Title: Trpc1 (Short transient receptor potential channel 1) in Rattus norvegicus [F1LRB9]

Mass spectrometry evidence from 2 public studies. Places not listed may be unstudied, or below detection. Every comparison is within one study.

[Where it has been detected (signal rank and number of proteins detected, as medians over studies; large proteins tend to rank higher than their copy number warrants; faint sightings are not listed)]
cardiomyocytes: #730 of 1500 (1 study)
INS-1E cells: #2300 of 10000 (1 study)

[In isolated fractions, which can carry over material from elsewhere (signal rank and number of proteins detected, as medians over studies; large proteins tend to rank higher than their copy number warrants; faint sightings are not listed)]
INS-1E cells, nucleus: #690 of 9300 (1 study)
INS-1E cells, membranes: #1400 of 9300 (1 study)

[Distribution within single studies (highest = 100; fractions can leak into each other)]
fractions of INS-1E cells: nucleus 100, membranes 24, whole 14

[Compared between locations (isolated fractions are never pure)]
nucleus vs total lysate [Rattus norvegicus INS-1E cells]: 6.7x higher (n=3)